## PTP4A2 PTP4A2 protein in Bos taurus

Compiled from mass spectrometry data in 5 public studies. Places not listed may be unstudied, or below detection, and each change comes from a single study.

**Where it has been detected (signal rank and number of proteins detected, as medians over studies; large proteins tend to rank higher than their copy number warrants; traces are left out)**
myoblasts; rank 820 of 4800 (1 study)
submandibular gland; rank 1100 of 3100 (1 study)
granulosa cells; rank 2500 of 4100 (1 study)
anterior pituitary; rank 2500 of 3800 (1 study)
kidney; rank 3100 of 5200 (1 study)

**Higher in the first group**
conventional differentiation medium vs undifferentiated myoblasts in myoblast medium, in primary bovine myoblast lines derived from skeletal muscle and expanded in culture: 1.5× (n=2)